## Metabolites identified in orange peel (Citrus sinensis) by LC-MS/MS

Orange peel was extracted with ethanol, a general food metabolomics method, and analysed by reverse-phase liquid chromatography with positive-mode tandem mass spectrometry. Compounds were named by matching their fragmentation spectra to reference libraries, so the list covers only a small share of what the peel contains.

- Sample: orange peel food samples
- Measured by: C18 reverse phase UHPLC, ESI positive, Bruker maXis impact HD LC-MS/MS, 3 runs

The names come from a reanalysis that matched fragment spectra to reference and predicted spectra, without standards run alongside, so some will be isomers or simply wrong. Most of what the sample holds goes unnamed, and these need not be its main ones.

- 6-Demethoxytangeretin [identified in 3 of 3 runs]
- Tryptophan [identified in 3 of 3 runs]
- 5-Demethylnobiletin [identified in 2 of 3 runs]
- Feruloylputrescine [identified in 2 of 3 runs]
- Imazalil [identified in 2 of 3 runs]
- Isosakuranetin [identified in 2 of 3 runs]
- Scutellarein tetramethyl ether [identified in 2 of 3 runs]
- Thiabendazole [identified in 2 of 3 runs]

Most of the flavonoids here are polymethoxylated flavones such as 5-demethylnobiletin, 6-demethoxytangeretin and scutellarein tetramethyl ether, which are characteristic of citrus peel oil glands. Imazalil and thiabendazole are fungicides routinely applied to citrus fruit after harvest, so they are likely surface residues from commercial fruit and not the plant's own products.